# Oma1 Metalloendopeptidase OMA1, mitochondrial, Rattus norvegicus

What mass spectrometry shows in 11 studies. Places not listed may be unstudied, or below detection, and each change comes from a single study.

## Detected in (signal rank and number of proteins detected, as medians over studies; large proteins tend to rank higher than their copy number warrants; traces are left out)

left ventricle | #2600 of 5400 (1 study)
glomerulus | #2800 of 6200 (1 study)
kidney tubules | #2800 of 5900 (1 study)
heart left ventricle | #2200 of 3400 (1 study)
heart | #3000 of 5500 (4 studies, 2400 to 3700)
right atrium | #3300 of 5700 (1 study)
right ventricle | #3300 of 5300 (1 study)
left atrium | #3600 of 5600 (1 study)
kidney | #4200 of 7600 (2 studies, 3700 to 4700)
neurointermediate lobe of pituitary | #4100 of 7300 (2 studies, 3900 to 4300)

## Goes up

3 days of differentiation vs undifferentiated myoblasts — membrane-enriched fraction of rat L6 myoblast cell line differentiated into myotubes — 1.5× (n=3)
7-day myotubes vs undifferentiated myoblasts — membrane-enriched fraction of rat L6 myoblast cell line differentiated into myotubes — 1.8× (n=3)

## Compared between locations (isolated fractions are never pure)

left atrium vs left ventricle — heart tissue of rats — 2× lower (n=3)